**Drosophila melanogaster pho – Polycomb protein PHO**

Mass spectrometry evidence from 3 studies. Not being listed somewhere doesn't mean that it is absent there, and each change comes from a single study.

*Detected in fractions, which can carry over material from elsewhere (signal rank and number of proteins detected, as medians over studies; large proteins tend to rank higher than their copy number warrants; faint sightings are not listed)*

- embryo, nucleus | rank 940 of 3600 (1 study)

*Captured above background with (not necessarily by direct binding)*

- hangover-GFP anti-GFP IP vs untagged control anti-GFP IP — nuclear extracts of Drosophila S2 cells — 4.8× (n=3)
- Cmb:GFP with GFP nanobody-TurboID vs flies without Cmb:GFP — streptavidin pull-downs from testes lysates of Drosophila expressing GFP nanobody-TurboID — 2.3× (n=3)